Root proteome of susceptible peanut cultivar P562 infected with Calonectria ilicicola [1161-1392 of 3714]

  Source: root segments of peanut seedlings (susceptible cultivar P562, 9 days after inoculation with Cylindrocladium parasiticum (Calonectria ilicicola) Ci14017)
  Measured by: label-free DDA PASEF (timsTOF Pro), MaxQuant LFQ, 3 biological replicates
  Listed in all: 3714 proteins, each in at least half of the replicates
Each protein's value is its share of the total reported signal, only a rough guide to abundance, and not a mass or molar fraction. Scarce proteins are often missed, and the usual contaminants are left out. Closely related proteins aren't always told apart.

gene_or_accession,name,abundance (%)
RYQ99424.1,"CBS domain-containing protein CBSX3, mitochondrial-like",0.013
RYR67895.1,aldehyde dehydrogenase family 2 member C4-like,0.013
RYR63347.1,mitochondrial pyruvate carrier 4,0.013
RYR17826.1,2-alkenal reductase (NADP(+)-dependent)-like,0.013
RYR35746.1,dynamin-related protein 3A-like,0.013
RYR37960.1,"chaperonin CPN60-2, mitochondrial-like",0.013
RYR00745.1,cytosolic enolase 3,0.013
RYR16514.1,UDP-glycosyltransferase 74G1-like isoform X2,0.013
RYR60852.1,"polyphenol oxidase I, chloroplastic-like",0.013
RYR72072.1,vestitone reductase-like,0.013
RYR65106.1,probable nucleoredoxin 1 isoform X2,0.013
RYQ98247.1,fructokinase-2,0.013
RYR35620.1,cytochrome b-c1 complex subunit 6-like,0.013
RYR02174.1,bifunctional epoxide hydrolase 2-like,0.013
RYR16606.1,calreticulin-3-like,0.013
RYR70118.1,calreticulin-3 isoform X1,0.013
RYR17614.1,protein SIEVE ELEMENT OCCLUSION B-like,0.013
RYR23405.1,protein SUPPRESSOR OF K(+) TRANSPORT GROWTH DEFECT 1-like,0.013
RYQ85363.1,5-methylthioadenosine/S-adenosylhomocysteine nucleosidase-like,0.013
RYR08685.1,"allene oxide cyclase 3, chloroplastic-like isoform X1",0.013
RYR72997.1,"UDP-sulfoquinovose synthase, chloroplastic",0.013
RYR00988.1,cysteine proteinase 15A-like,0.013
RYR06227.1,LOW QUALITY PROTEIN: polyadenylate-binding protein 2-like,0.013
RYR24302.1,"ketol-acid reductoisomerase, chloroplastic",0.013
RYQ84924.1,caffeic acid 3-O-methyltransferase-like,0.013
RYR66162.1,probable pectinesterase/pectinesterase inhibitor 51,0.013
RYR42099.1,"argininosuccinate lyase, chloroplastic",0.013
RYR39530.1,"peptidyl-prolyl cis-trans isomerase, chloroplastic-like",0.013
RYR45047.1,eukaryotic translation initiation factor 5A-2,0.013
RYR36513.1,dolichyl-diphosphooligosaccharide--protein glycosyltransferase subunit 1B,0.013
RYR76465.1,GTP-binding protein SAR1A-like,0.013
RYR56372.1,carboxylesterase 1-like,0.013
RYR70474.1,superoxide dismutase,0.013
RYR41121.1,isoflavone reductase-like protein,0.013
RYR33250.1,pantothenate kinase 2-like,0.013
RYR78623.1,casein kinase II subunit alpha-like,0.013
RYR36520.1,phosphoglucomutase,0.013
RYQ92247.1,ubiquitin carboxyl-terminal hydrolase 13-like isoform X5,0.013
RYQ84722.1,peroxidase P7,0.013
RYR19892.1,xylose isomerase-like,0.013
RYR63291.1,putative MO25-like protein At5g47540,0.013
RYR34131.1,hydroxyacylglutathione hydrolase cytoplasmic,0.012
RYQ80151.1,isoflavone reductase-like protein,0.012
RYR19280.1,bifunctional UDP-glucose 4-epimerase and UDP-xylose 4-epimerase 1,0.012
RYQ86414.1,mitochondrial import receptor subunit TOM20-like,0.012
RYR23951.1,"stomatin-like protein 2, mitochondrial",0.012
RYR23107.1,oxysterol-binding protein-related protein 3C,0.012
RYR57633.1,60S ribosomal protein L31-like,0.012
RYQ79368.1,serine carboxypeptidase-like 50,0.012
RYQ90016.1,"lon protease homolog 1, mitochondrial-like isoform X2",0.012
RYR56957.1,"putative 3,4-dihydroxy-2-butanone kinase isoform X1",0.012
RYQ85488.1,golgin subfamily A member 4-like,0.012
RYR40053.1,membrane protein of ER body 1-like,0.012
RYR51687.1,TBCC domain-containing protein 1,0.012
RYQ86987.1,splicing factor U2af large subunit A-like isoform X1,0.012
RYR62204.1,LOW QUALITY PROTEIN: trichohyalin-like,0.012
RYR59963.1,"glycine--tRNA ligase, mitochondrial 1-like",0.012
RYR54093.1,eukaryotic peptide chain release factor subunit 1-3,0.012
RYR36421.1,phosphoenolpyruvate carboxylase 4-like,0.012
RYR73123.1,"3-ketoacyl-CoA thiolase 2, peroxisomal-like",0.012
RYR80101.1,salicylic acid-binding protein 2-like isoform X1,0.012
RYR36302.1,serine carboxypeptidase-like 2,0.012
RYR39503.1,"glutamate--tRNA ligase, cytoplasmic",0.012
RYR06715.1,membrane steroid-binding protein 2-like,0.012
RYR32783.1,"probable endo-1,3(4)-beta-glucanase ARB_01444",0.012
RYR69728.1,serine carboxypeptidase-like 34,0.012
RYQ86572.1,bifunctional purine biosynthesis protein PurH,0.012
RYR13481.1,eukaryotic initiation factor 4A-3,0.012
RYR74852.1,alanine aminotransferase 2-like,0.012
RYR16783.1,probable glutathione S-transferase,0.012
RYR45125.1,isocitrate dehydrogenase,0.012
RYQ99324.1,"protein TIC110, chloroplastic-like",0.012
RYQ93544.1,cytochrome P450 CYP73A100-like,0.012
RYR43217.1,peroxidase 3-like,0.012
RYQ79220.1,reticuline oxidase-like protein,0.012
RYR06269.1,alpha-amylase-like,0.012
RYR18601.1,monothiol glutaredoxin-S17,0.012
RYR28781.1,metal transporter Nramp3-like,0.012
RYR56354.1,sorbitol dehydrogenase,0.012
RYR50627.1,protein GrpE isoform X1,0.012
RYR66683.1,reticulon-like protein B2,0.012
RYQ84599.1,quinone oxidoreductase-like protein 2 homolog,0.012
RYR03021.1,putative G3BP-like protein,0.012
RYR63053.1,LOW QUALITY PROTEIN: glyoxysomal fatty acid beta-oxidation multifunctional protein MFP-a-like[Arachis duranensis](predicted),0.012
RYR57624.1,gamma-glutamyltranspeptidase 3 isoform X1,0.012
RYQ80764.1,cytochrome P450 81E8-like,0.012
RYR67449.1,cinnamoyl-CoA reductase 1-like,0.012
RYR50711.1,protein disulfide isomerase-like 1-6,0.012
RYQ95662.1,isocitrate dehydrogenase,0.012
RYR20748.1,aldehyde dehydrogenase family 2 member C4-like,0.012
RYR36965.1,transportin-1 isoform X1,0.012
RYR57604.1,acid phosphatase 1-like,0.012
RYR40841.1,"N-alpha-acetyltransferase 16, NatA auxiliary subunit",0.012
RYR26118.1,homoserine kinase-like,0.012
RYR27701.1,ubiquitin-activating enzyme E1 1,0.012
RYR12139.1,phosphoglycolate phosphatase 2,0.012
RYQ83713.1,sorting and assembly machinery component 50 homolog B-like,0.012
RYR22206.1,serine carboxypeptidase-like 40,0.012
RYR47483.1,protein ASPARTIC PROTEASE IN GUARD CELL 2-like,0.012
RYR74988.1,cytochrome B5 isoform D-like,0.012
RYR18711.1,probable cinnamyl alcohol dehydrogenase 1,0.012
RYQ81432.1,bifunctional pinoresinol-lariciresinol reductase 2-like,0.012
RYR79144.1,"naringenin,2-oxoglutarate 3-dioxygenase",0.012
RYR50069.1,E3 ubiquitin-protein ligase UPL1-like,0.012
RYR00832.1,"oxygen-dependent coproporphyrinogen-III oxidase, chloroplastic-like",0.012
RYR21874.1,protein usf,0.012
RYR69734.1,"ATP-dependent Clp protease proteolytic subunit 2, mitochondrial",0.012
RYR56080.1,plastidial pyruvate kinase 2-like,0.012
RYR80070.1,V-type proton ATPase subunit H-like,0.012
RYQ93603.1,"cysteine--tRNA ligase 2, cytoplasmic",0.011
RYR46598.1,"probable acyl-activating enzyme 5, peroxisomal",0.011
RYR25382.1,5-oxoprolinase-like,0.011
RYR01265.1,activator of 90 kDa heat shock protein ATPase homolog,0.011
RYR27870.1,neutral ceramidase-like,0.011
RYR16947.1,"bifunctional aspartokinase/homoserine dehydrogenase 1, chloroplastic-like",0.011
RYR42868.1,"4-hydroxy-3-methylbut-2-en-1-yl diphosphate synthase (ferredoxin), chloroplastic",0.011
RYR72440.1,pyruvate decarboxylase 2-like,0.011
RYR74864.1,pectinesterase,0.011
RYR34546.1,60S ribosomal protein L13-1,0.011
RYQ85786.1,"glucose-6-phosphate isomerase, cytosolic",0.011
RYR60443.1,phenolic glucoside malonyltransferase 1-like,0.011
RYQ79504.1,probable acyl-CoA dehydrogenase IBR3,0.011
RYQ84245.1,"methylcrotonoyl-CoA carboxylase beta chain, mitochondrial",0.011
RYR30698.1,serine carboxypeptidase-like 33,0.011
RYR22715.1,"amidophosphoribosyltransferase, chloroplastic",0.011
RYR47344.1,ATP-dependent 6-phosphofructokinase 6,0.011
RYR17807.1,protein PLANT CADMIUM RESISTANCE 2-like,0.011
RYR36813.1,"transketolase, chloroplastic",0.011
RYQ92282.1,"nudix hydrolase 26, chloroplastic",0.011
RYR67029.1,"ABC transporter I family member 6, chloroplastic",0.011
RYR30173.1,probable xyloglucan endotransglucosylase/hydrolase protein 23,0.011
RYR32968.1,UDP-glycosyltransferase 74G1-like,0.011
RYQ79077.1,eukaryotic translation initiation factor 3 subunit H,0.011
RYR10763.1,probable serine protease EDA2,0.011
RYR00544.1,ubiquitin thioesterase OTU1-like,0.011
RYR33406.1,peroxidase 17,0.011
RYQ98389.1,clavaminate synthase-like protein At3g21360,0.011
RYR77056.1,lysine--tRNA ligase,0.011
RYQ81771.1,ubiquitin domain-containing protein DSK2b-like,0.011
RYR42921.1,cell division cycle protein 48 homolog,0.011
RYR55944.1,exocyst complex component SEC6,0.011
RYR69993.1,isoflavone reductase-like protein,0.011
RYR41946.1,probable beta-D-xylosidase 7,0.011
RYQ81374.1,acyl-CoA-binding protein,0.011
RYQ86287.1,"allene oxide cyclase 3, chloroplastic-like",0.011
RYQ79282.1,stilbene synthase 3-like,0.011
RYR35521.1,deoxyuridine 5-triphosphate nucleotidohydrolase,0.011
RYR68036.1,hexokinase-1,0.011
RYR01474.1,protein STRICTOSIDINE SYNTHASE-LIKE 10,0.011
RYR36368.1,60S ribosomal protein L18a,0.011
RYQ79126.1,peroxidase 9-like,0.011
RYR04972.1,"uridine kinase-like protein 2, chloroplastic",0.011
RYR65990.1,MICOS complex subunit Mic60 isoform X1,0.011
RYR63709.1,"histidine--tRNA ligase, cytoplasmic-like",0.011
RYR19723.1,luminal-binding protein,0.011
RYR69122.1,NEDD8-activating enzyme E1 regulatory subunit isoform X3,0.011
RYR32259.1,pyrophosphate--fructose 6-phosphate 1-phosphotransferase subunit alpha,0.011
RYR79273.1,SKP1-like protein 1B,0.011
RYR40600.1,vacuolar protein sorting-associated protein 26A,0.011
RYR55571.1,vacuolar-processing enzyme-like isoform X2,0.011
RYQ81547.1,abscisic acid receptor PYR1-like,0.011
RYQ91535.1,Bowman-Birk type proteinase inhibitor A-II,0.011
RYR54111.1,xyloglucan endotransglucosylase/hydrolase 1,0.011
RYR24398.1,GDSL esterase/lipase 5-like isoform X2,0.011
RYR69982.1,40S ribosomal protein S25-2,0.011
RYR16861.1,"probable acyl-activating enzyme 18, peroxisomal isoform X2",0.011
RYR06041.1,"NADH dehydrogenase [ubiquinone] iron-sulfur protein 7, mitochondrial",0.011
RYR43197.1,protein DETOXIFICATION 40-like,0.011
RYR58512.1,COP9 signalosome complex subunit 4,0.011
RYR72170.1,pectinesterase 2-like,0.011
RYR07085.1,eukaryotic translation initiation factor 3 subunit J-like isoform X1,0.011
RYR21802.1,riboflavin synthase-like,0.011
RYR00338.1,vesicle-associated membrane protein 711,0.011
RYR61968.1,alcohol dehydrogenase-like 4,0.011
RYR49155.1,phosphoprotein ECPP44-like,0.011
RYR36430.1,peptidyl-prolyl cis-trans isomerase CYP21-4-like,0.011
RYR72054.1,M-phase inducer phosphatase,0.011
RYR45419.1,EH domain-containing protein 1 isoform X3,0.011
RYQ91940.1,protein SIEVE ELEMENT OCCLUSION B-like,0.011
RYR39482.1,eukaryotic translation initiation factor 5B,0.011
RYR65506.1,mitogen-activated protein kinase homolog MMK1,0.011
RYR72105.1,40S ribosomal protein S13,0.011
RYQ99174.1,cinnamoyl-CoA reductase 1-like,0.01
RYQ79807.1,phospholipase D gamma 1-like,0.01
RYR50589.1,protein transport protein Sec61 subunit alpha,0.01
RYQ81912.1,PITH domain-containing protein 1,0.01
RYQ99486.1,"arginine--tRNA ligase, cytoplasmic-like isoform X1",0.01
RYR38521.1,calmodulin-like protein 11,0.01
RYR59003.1,4-coumarate--CoA ligase 2,0.01
RYR23468.1,peptide methionine sulfoxide reductase-like,0.01
RYR48852.1,monosaccharide-sensing protein 2-like,0.01
RYR11667.1,dihydroneopterin aldolase 1-like isoform X1,0.01
RYR16888.1,UBX domain-containing protein 1-B,0.01
RYR19070.1,ultraviolet-B receptor UVR8-like,0.01
RYR11700.1,DEAD-box ATP-dependent RNA helicase 37-like,0.01
RYR70648.1,40S ribosomal protein S28,0.01
RYQ82479.1,eukaryotic translation initiation factor 3 subunit D,0.01
RYR79282.1,tryptophan synthase beta chain 1-like,0.01
RYQ97902.1,AP-2 complex subunit alpha-1-like,0.01
RYR76291.1,probable prolyl 4-hydroxylase 4,0.01
RYR71966.1,geraniol 8-hydroxylase-like,0.01
RYR43022.1,"arogenate dehydratase 3, chloroplastic-like",0.01
RYR56689.1,"betaine aldehyde dehydrogenase 1, chloroplastic-like",0.01
RYR65037.1,eukaryotic translation initiation factor 3 subunit G-like,0.01
RYR10154.1,5-nucleotidase SurE,0.01
RYQ87781.1,"acetylornithine aminotransferase, mitochondrial",0.01
RYR40928.1,cinnamoyl-CoA reductase 2-like isoform X2,0.01
RYR45979.1,MLP-like protein 31,0.01
RYR52010.1,60S ribosomal protein L21-1,0.01
RYR75323.1,2-alkenal reductase (NADP(+)-dependent)-like,0.01
RYQ93952.1,perakine reductase-like,0.01
RYR08622.1,alpha-xylosidase 1-like,0.01
RYR79937.1,protein disulfide-isomerase 5-2,0.01
RYR17039.1,signal recognition particle subunit SRP72-like,0.01
RYR17351.1,small RNA 2-O-methyltransferase-like,0.01
RYR49588.1,isocitrate dehydrogenase,0.01
RYR31440.1,glutathione S-transferase zeta class-like,0.01
RYR25624.1,pre-mRNA-processing factor 19-like,0.01
RYR08158.1,protein argonaute 1,0.01
RYR61443.1,calcium-binding allergen Bet v 3-like,0.01
RYR25038.1,"cysteine desulfurase 1, chloroplastic-like",0.01
RYR00246.1,molybdopterin biosynthesis protein CNX1,0.01
RYR61165.1,60S ribosomal protein L10,0.01
RYR62344.1,FK506-binding protein 2,0.01
RYQ94152.1,ubiquitin-conjugating enzyme E2 27,0.01
RYR02150.1,topless-related protein 3,0.01
RYR22558.1,60S ribosomal protein L7a,0.01
RYR27048.1,dirigent protein 22-like,0.01
RYQ87189.1,topless-related protein 1 isoform X2,0.0099
RYR45395.1,putative lipid-transfer protein DIR1,0.0099
RYR69716.1,translocon-associated protein subunit alpha-like,0.0099
RYR64799.1,probable inactive purple acid phosphatase 9,0.0099